kup (Probable potassium transport system protein Kup), Pseudomonas aeruginosa

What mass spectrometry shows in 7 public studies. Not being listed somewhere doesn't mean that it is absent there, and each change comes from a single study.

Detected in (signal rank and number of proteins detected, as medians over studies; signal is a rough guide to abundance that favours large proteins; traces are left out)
- cultured cells (Pseudomonas aeruginosa with Pseudomonas phage WCHPA-P1) — no. 1000 of 3400 (1 study)
- pellicle biofilm — no. 1000 of 1800 (1 study)
- cultured cells (Pseudomonas aeruginosa with Pseudomonas phage phiKZ) — no. 1800 of 3300 (1 study)
- cultured cells — no. 2000 of 4000 (4 studies, 1600 to 2200)

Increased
- carbenicillin (4 h) vs untreated 4 h control — Pseudomonas aeruginosa clinical isolate LESB58 grown in cation-adjusted Mueller-Hinton broth — 2.1-fold (n=4)

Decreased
- nutrient-replete growth vs 48 h nitrogen starvation — Pseudomonas aeruginosa UCBPP-PA14 cells in MOPS minimal medium — 1.5-fold (n=4)